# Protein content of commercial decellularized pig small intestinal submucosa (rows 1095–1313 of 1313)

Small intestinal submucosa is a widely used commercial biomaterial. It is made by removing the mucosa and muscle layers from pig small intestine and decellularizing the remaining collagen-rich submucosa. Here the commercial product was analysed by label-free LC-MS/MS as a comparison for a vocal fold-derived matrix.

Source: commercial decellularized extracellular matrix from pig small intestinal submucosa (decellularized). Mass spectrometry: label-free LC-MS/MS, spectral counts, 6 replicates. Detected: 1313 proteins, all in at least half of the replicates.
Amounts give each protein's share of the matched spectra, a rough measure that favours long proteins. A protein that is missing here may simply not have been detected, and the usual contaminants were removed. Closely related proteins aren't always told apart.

Drebrin (DBN1) [A0A287A0I8]	67 ppm
Sorting nexin-1 (SNX1) [A0A8D0WF32]	67 ppm
ERO1-like protein alpha (ERO1A) [B6CVD7]	67 ppm
Ran GTPase-activating protein 1 (RANGAP1) [A0A8D0VCM0]	67 ppm
Signal recognition particle receptor subunit alpha (SRPRA) [A0A8D0ZQA8]	67 ppm
AP-2 complex subunit sigma (AP2S1) [A0A8D1KKA7]	67 ppm
Apolipoprotein A-IV (A0A8D1DXL5)	67 ppm
Cleavage and polyadenylation specificity factor subunit 5 (A0A8D0VHQ3)	67 ppm
small monomeric GTPase (RAB27B) [A0A4X1UFY8]	67 ppm
Retinol-binding protein 2 (RBP2) [P50121]	67 ppm
Porphobilinogen deaminase (HMBS) [A0A8D0N5B2]	67 ppm
Dynein light chain (DYNLL2) [A0A4X1SKB8]	67 ppm
Keratin, type II cytoskeletal 7 (KRT7) [A0A287AG48]	67 ppm
Adenylate kinase isoenzyme 1 (AK1) [P00571]	64 ppm
Ig-like domain-containing protein (A0A4X1W4I1)	64 ppm
Dual specificity protein phosphatase 3 (DUSP3) [A0A8D1L0B0]	64 ppm
Uridine 5'-monophosphate synthase (UMPS) [F1SQ55]	64 ppm
Ribosomal L1 domain-containing protein 1 (RSL1D1) [A0A481ARY0]	63 ppm
GTPase NRas (NRAS) [Q2MJK3]	63 ppm
Thimet oligopeptidase (A0A8D0VDE0)	63 ppm
Tetratricopeptide repeat protein 38 (A0A8D0N9Z2)	62 ppm
Dr1-associated corepressor (DRAP1) [F1RU28]	62 ppm
Malic enzyme (ME2) [A0A4X1UGS4]	62 ppm
Lon protease homolog, mitochondrial (LONP1) [A0A8D1J7Z7]	62 ppm
Medium-chain specific acyl-CoA dehydrogenase, mitochondrial (ACADM) [P41367]	62 ppm
Unconventional myosin-Ia (MYO1A) [A0A8D0UCE5]	62 ppm
Protein-lysine 6-oxidase (LOX) [P45845]	62 ppm
Gasdermin B (GSDMB) [I3LUA2]	62 ppm
Long-chain specific acyl-CoA dehydrogenase, mitochondrial (ACADL) [P79274]	62 ppm
Farnesyl pyrophosphate synthase (FDPS) [A0A8D1M691]	62 ppm
Ubiquitin-conjugating enzyme E2 K (UBE2K) [A0A4X1V0N7]	62 ppm
Aminopeptidase (APN) [A0A1P8VJR2]	62 ppm
Histone deacetylase complex subunit SAP18 (SAP18) [A0A4X1U275]	62 ppm
Sarcoplasmic/endoplasmic reticulum calcium ATPase 2 (ATP2A2) [P11607]	62 ppm
G protein subunit alpha 13 (GNA13) [A0A8D0SVI8]	61 ppm
Ig-like domain-containing protein (A0A4X1VIX9)	61 ppm
Acyl-CoA thioesterase 9 (ACOT9) [A0A8W4FG64]	61 ppm
Leucine-rich PPR motif-containing protein, mitochondrial (LRPPRC) [A0A8D1JWC3]	61 ppm
Serine/threonine-protein kinase 25 (STK25) [A0A8D1D2P5]	61 ppm
Eukaryotic translation initiation factor 4H (EIF4H) [A0A4X1UV29]	61 ppm
Troponin C, skeletal muscle (TNNC2) [P02587]	61 ppm
DnaJ heat shock protein family (Hsp40) member B1 (DNAJB1) [A0A8D1B774]	60 ppm
3-hydroxyisobutyrate dehydrogenase, mitochondrial (HIBADH) [A0A5G2QR28]	60 ppm
Large ribosomal subunit protein uL14 (RPL23) [P62831]	60 ppm
Cell cycle and apoptosis regulator 2 (CCAR2) [A0A8D0J4Q4]	60 ppm
Calcyclin-binding protein (CACYBP) [A0A8D1YT08]	60 ppm
Bifunctional coenzyme A synthase (COASY) [Q8MIR4]	60 ppm
Transmembrane protein 33 (TMEM33) [A0A4X1URN4]	60 ppm
Tubulin alpha-1A chain (TUBA1A) [P02550]	60 ppm
26S proteasome non-ATPase regulatory subunit 13 (PSMD13) [A0A5G2R6X9]	60 ppm
Nucleoprotein TPR (TPR) [A0A8D1MT67]	60 ppm
Cytochrome c oxidase subunit 2 (MT-CO2) [P50667]	60 ppm
Superoxide dismutase (A0A481D9V4)	60 ppm
Cytochrome P450 (A0A8D1IJ02)	60 ppm
Sushi repeat containing protein X-linked (SRPX) [A0A8D1TJ95]	58 ppm
Mesencephalic astrocyte derived neurotrophic factor (MANF) [A0A8D1BEY5]	56 ppm
Twinfilin actin binding protein 2 (TWF2) [A0A5G2Q7I8]	56 ppm
Argininosuccinate lyase (ASL) [A0A4X1SZ94]	56 ppm
GOLD domain-containing protein (TMED10) [A0A8D1SZQ8]	56 ppm
Ficolin-1 (FCN1) [Q29042]	56 ppm
Adaptor related protein complex 3 subunit sigma 1 (AP3S1) [A0A8D1SSE9]	56 ppm
Eukaryotic translation initiation factor 2 subunit 2 (EIF2S2) [A0A8D0HZZ9]	56 ppm
P-type domain-containing protein (A0A8D1LQ09)	56 ppm
Transportin-1 (TNPO1) [A0A4X1UAB7]	56 ppm
Protein phosphatase 1 regulatory subunit (PPP1R12A) [A0A8D1SYW4]	55 ppm
Integrin alpha-7 (A0A480F2Z2)	55 ppm
Mitotic checkpoint protein BUB3 (BUB3) [A0A8D1EXB9]	54 ppm
Ras-related protein Rab-5A (RAB5A) [Q06AU6]	54 ppm
Parathymosin (PTMS) [A0A8D0RK83]	54 ppm
Protein kinase C and casein kinase substrate in neurons 2 (PACSIN2) [A0A8D1LYW3]	54 ppm
Erlin (ERLIN2) [A0A5G2QQ72]	54 ppm
Thrombospondin-1 (THBS1) [A0A8D1EM25]	54 ppm
Heat shock 70 kDa protein 12A (HSPA12A) [A0A4X1T0J1]	54 ppm
6-phosphogluconolactonase (PGLS) [A0A286ZS31]	51 ppm
Ubiquitin carboxyl-terminal hydrolase 39 (USP39) [A0A4X1W038]	50 ppm
Ig-like domain-containing protein (A0A8D1YDR1)	50 ppm
non-specific serine/threonine protein kinase (RPS6KA3) [A0A8D1EA29]	50 ppm
Valine--tRNA ligase (VARS1) [A0A8D1S9H3]	50 ppm
Bifunctional epoxide hydrolase 2 (EPHX2) [Q6Q2C2]	50 ppm
Phosphatidylinositol 5-phosphate 4-kinase type-2 alpha (A0A480VMP9)	50 ppm
Tapasin (TAPBP) [A0A8D1NLX3]	50 ppm
Isochorismatase domain-containing protein 1 (ISOC1) [A0A5G2QNV7]	49 ppm
Fetuin B (FETUB) [F1SFI6]	49 ppm
Collagen alpha-1(XXI) chain (COL21A1) [A0A5G2RDN7]	48 ppm
ATP synthase F(1) complex subunit delta, mitochondrial (A0A8D1ULK3)	48 ppm
RNA transcription, translation and transport factor protein (RTRAF) [A0A4X1W7W9]	48 ppm
Annexin (ANXA8) [A0A8D1VJG8]	48 ppm
Exportin-2 (CSE1L) [I3L918]	47 ppm
MMS19 nucleotide excision repair protein (MMS19) [A0A4X1UBX3]	47 ppm
Tricarboxylate transport protein, mitochondrial (A0A480LR40)	47 ppm
Cytoplasmic dynein 1 intermediate chain 2 (DYNC1I2) [A0A8D1YZQ7]	47 ppm
Kinetochore associated 1 (KNTC1) [A0A4X1UFF4]	47 ppm
IKBKB interacting protein (IKBIP) [A0A8D1S598]	47 ppm
Kinesin-like protein (KIF5B) [A0A8D1A471]	47 ppm
Plastin-3 (PLS3) [A0A4X1V9E1]	47 ppm
Serine/threonine-protein phosphatase (PPP3CA) [A0A8D0PCZ9]	47 ppm
Casein kinase II subunit alpha (CSNK2A2) [K9IVE3]	47 ppm
Platelet-activating factor acetylhydrolase IB subunit alpha2 (PAFAH1B2) [A0A8D0Q379]	47 ppm
Tubulin-specific chaperone D (TBCD) [A0A4X1U0M2]	46 ppm
peptidylprolyl isomerase (FKBP2) [A0A8D1UYF8]	46 ppm
Caspase-1 (CASP1) [Q9N2I1]	46 ppm
Rho-related GTP-binding protein RhoG (RHOG) [A0A8D0R187]	46 ppm
Coatomer subunit zeta (A0A8D1UR22)	46 ppm
Argininosuccinate synthase (A0A480UNB4)	46 ppm
Golgi-associated plant pathogenesis-related protein 1 (GLIPR2) [A0A5G2QSD6]	46 ppm
Serine/arginine-rich splicing factor 10 (SRSF10) [F8TEL6]	46 ppm
GDP-L-fucose synthase (GFUS) [A0A5G2R675]	46 ppm
SLA class II histocompatibility antigen, DQ haplotype D beta chain (P15983)	46 ppm
Tubulin beta chain (P02554)	46 ppm
Large ribosomal subunit protein eL20 (RPL18A) [A0A287APR1]	46 ppm
Non-selective voltage-gated ion channel VDAC3 (A0A481D4E6)	46 ppm
small monomeric GTPase (RAB8B) [A0A8D1SG70]	46 ppm
AP-1 complex subunit gamma (AP1G1) [A0A4X1SLQ9]	46 ppm
Coagulation factor IX (F9) [P16293]	46 ppm
Signal transducer and activator of transcription 3 (STAT3) [Q19S50]	46 ppm
Dual specificity mitogen-activated protein kinase kinase 1 (A0A8D0KAE9)	45 ppm
Collagen alpha-5(VI) chain (A0A8D1ZXX8)	45 ppm
Flavin-containing monooxygenase 1 (FMO1) [P16549]	45 ppm
Translocase of outer mitochondrial membrane 40 (TOMM40) [A0A8D1DU65]	45 ppm
Myristoylated alanine-rich C-kinase substrate (MARCKS) [A0A4X1V961]	45 ppm
Fibronectin type-III domain-containing protein (A0A8D1LSC8)	45 ppm
Glucosamine-6-phosphate isomerase (YIPF7) [A0A8D1J2Z2]	45 ppm
Tyrosine-protein kinase (CSK) [A0A8D1YSL8]	45 ppm
Coatomer subunit gamma (A0A8D0LSL1)	45 ppm
Aminoacylase-1 (ACY1) [P37111]	45 ppm
Protein transport protein Sec31A (SEC31A) [A0A4X1TIM3]	45 ppm
GDH/6PGL endoplasmic bifunctional protein (H6PD) [A0A8D0XWV9]	45 ppm
GMP reductase (GMPR2) [A0A8D1G3T9]	45 ppm
Glia maturation factor (A0A8D1SE80)	45 ppm
Actin-related protein 2/3 complex subunit 5 (A0A8D0X5B5)	45 ppm
Isocitrate dehydrogenase (A0A480P340)	45 ppm
26S proteasome non-ATPase regulatory subunit 14 (PSMD14) [A0A8D0LYU2]	45 ppm
Serrate RNA effector molecule homolog (A0A8D1REL7)	45 ppm
Sulfurtransferase (TST) [A0A8D0R624]	45 ppm
Very-long-chain 3-oxoacyl-CoA reductase (HSD17B12) [A0A4X1SHZ3]	45 ppm
Carbonic anhydrase (CA2) [A0A8D0JUY7]	45 ppm
Regulator of microtubule dynamics protein 3 (RMDN3) [A0A8D0R4K6]	45 ppm
Programmed cell death protein 6 (PDCD6) [A0A8D1IS48]	45 ppm
UDP-N-acetylhexosamine pyrophosphorylase-like protein 1 (UAP1L1) [A0A287AAG0]	45 ppm
Serine-threonine kinase receptor-associated protein (STRAP) [A0A8D2C8Q0]	45 ppm
116 kDa U5 small nuclear ribonucleoprotein component (EFTUD2) [A0A8D1MVZ0]	45 ppm
L-xylulose reductase (A0A8D0TZF6)	45 ppm
Microtubule actin crosslinking factor 1 (A0A287AEG1)	45 ppm
IST1 homolog (IST1) [A0A4X1SM24]	45 ppm
Tubulin beta chain (TUBB6) [A0A4X1VNP1]	45 ppm
Malic enzyme (ME3) [A0A4X1U545]	45 ppm
Glyoxylate reductase/hydroxypyruvate reductase (GRHPR) [F1ST73]	45 ppm
CDK5 regulatory subunit associated protein 3 (CDK5RAP3) [A0A8W4FHR0]	45 ppm
Dipeptidyl peptidase 2 (DPP7) [A0A286ZJD8]	45 ppm
Complex III subunit 9 (UQCR10) [A0A8D1J3N6]	45 ppm
KDEL motif-containing protein 2 (A0A480X6Z5)	45 ppm
Splicing factor 3A subunit 1 (SF3A1) [A0A4X1VBF2]	45 ppm
Large ribosomal subunit protein eL32 (RPL32) [Q6QAT0]	45 ppm
Thymocyte nuclear protein 1 (THYN1) [A0A8D0RK00]	45 ppm
UDP-N-acetylhexosamine pyrophosphorylase (UAP1) [A0A8D0LN71]	45 ppm
Kinectin 1 (KTN1) [A0A4X1W7P8]	42 ppm
Microsomal triglyceride transfer protein large subunit (MTTP) [Q865F1]	41 ppm
[F-actin]-monooxygenase MICAL1 (MICAL1) [A0A8D0KH97]	40 ppm
Maltase-glucoamylase (MGAM) [A0A8D1KLS6]	40 ppm
Alpha-1-antichymotrypsin (A0A480Y8T9)	40 ppm
ADP-ribosylation factor 6 (ARF6) [Q007T5]	40 ppm
COP9 signalosome complex subunit 2 (COPS2) [A0A8D1PJA4]	40 ppm
Integrin alpha-2 domain-containing protein (ITGA3) [A0A8D0PLL3]	40 ppm
RALY heteroous nuclear ribonucleoprotein (RALY) [A0A8D1MJJ9]	40 ppm
ATP synthase F(0) complex subunit f, mitochondrial (ATP5MF) [Q95339]	40 ppm
Ankyrin-2 isoform X20 (A0A481AMS7)	40 ppm
Nucleobindin-1 (NUCB1) [A0A8D0R5B8]	40 ppm
Cullin-associated NEDD8-dissociated protein 2 isoform 1 (A0A8D1LCC4)	39 ppm
Protein flightless-1 homolog (A0A480LBI0)	39 ppm
Complement component C8A (A0SEH1)	39 ppm
10-formyltetrahydrofolate dehydrogenase (ALDH1L2) [A0A4X1T9B0]	39 ppm
Family with sequence similarity 98 member B (FAM98B) [A0A8D1PRK4]	39 ppm
Bcl-2 Bcl-2 homology region 1-3 domain-containing protein (A0A4X1UDY0)	39 ppm
Transmembrane emp24 domain-containing protein 7 (TMED7) [A0A8W4FNR6]	39 ppm
Septin 10 (SEPTIN10) [A0A8D1SLK7]	39 ppm
Short/branched chain specific acyl-CoA dehydrogenase, mitochondrial (ACADSB) [A0A4X1SF08]	39 ppm
COP9 signalosome complex subunit 1 isoform 3 (A0A480MVC3)	39 ppm
Eukaryotic translation initiation factor 3 subunit L (EIF3L) [A0A8D1FR24]	39 ppm
DnaJ homolog subfamily A member 1 (DNAJA1) [F1SE73]	38 ppm
Epiplakin (EPPK1) [A0A8W4FFH6]	38 ppm
Pentraxin family member (MPTX1) [A0A4X1VQR2]	38 ppm
Mannosyl-oligosaccharide glucosidase (MOGS) [K7N7E7]	38 ppm
14 kDa phosphohistidine phosphatase (PHPT1) [P59083]	38 ppm
ADP/ATP translocase (SLC25A5) [A0A4X1W7H9]	38 ppm
Annexin A1 (ANXA1) [P19619]	38 ppm
Regulator of chromosome condensation (RCC1) [A0A4X1TIQ9]	38 ppm
Vacuolar protein sorting-associated protein 29 (VPS29) [A0A8D0J214]	38 ppm
DAB adaptor protein 2 (DAB2) [A0A8D0Z1X6]	38 ppm
Mitochondrial fission 1 protein (FIS1) [A0A8D0TVU7]	38 ppm
Fibroblast growth factor (FGF2) [A0A8D1AVA7]	38 ppm
COP9 signalosome complex subunit 6 (COPS6) [A7TX81]	38 ppm
AP-3 complex subunit delta-1 (AP3D1) [A0A8D1GW51]	38 ppm
Nuclear receptor-binding protein (NRBP1) [A0A8D1WLG1]	38 ppm
Structural maintenance of chromosomes protein (SMC1A) [A0A4X1SXI1]	38 ppm
Nucleoredoxin (I3LEF2)	38 ppm
Pre-mRNA-processing-splicing factor 8 (PRPF8) [A0A4X1U8G2]	34 ppm
1,4-alpha-glucan-branching enzyme (GBE1) [A0A4X1UK09]	34 ppm
Arginyltransferase 1 (ATE1) [A0A4X1SIX0]	34 ppm
Microtubule-associated protein (MAP4) [A0A8D1R5F3]	34 ppm
Putative protein-lysine deacylase ABHD14B (ABHD14B) [A0A4X1SEA1]	34 ppm
Tubulin polymerization-promoting protein family member 3 (TPPP3) [A0A8D0TL84]	34 ppm
phosphopyruvate hydratase (ENO2) [I3LCN1]	34 ppm
Superoxide dismutase [Cu-Zn] (SOD1) [P04178]	34 ppm
Dystonin (DST) [A0A8D0Y8V1]	34 ppm
Twinfilin-1 (TWF1) [A0A8D0S636]	34 ppm
DnaJ homolog subfamily B member 11 (DNAJB11) [F1SFJ8]	33 ppm
Monocyte differentiation antigen CD14 (CD14) [A0MWC5]	33 ppm
Atlastin GTPase 2 (ATL2) [A0A8D1Y4L5]	33 ppm
Ferritin (A0A4X1VYT5)	33 ppm
Succinate--CoA ligase [ADP-forming] subunit beta, mitochondrial (SUCLA2) [O97580]	32 ppm
Y-box binding protein 3 (YBX3) [A0A4X1V4G3]	32 ppm
cytochrome-b5 reductase (CYB5R1) [A0A286ZXF1]	32 ppm
NADH dehydrogenase [ubiquinone] flavoprotein 2, mitochondrial (NDUFV2) [A0A287BG40]	32 ppm
Transcription factor A, mitochondrial (TFAM) [Q5D144]	32 ppm
IF rod domain-containing protein (A0A8D1U1U7)	32 ppm
Aminoacyl tRNA synthetase complex interacting multifunctional protein 1 (AIMP1) [A0A8D0S2R8]	32 ppm
Flotillin-1 (FLOT1) [Q767L6]	32 ppm
Membrane-associated progesterone receptor component 1 (PGRMC2) [A0A4X1VFE0]	32 ppm
Chitinase domain-containing protein 1 (CHID1) [A0A8D0UJD9]	32 ppm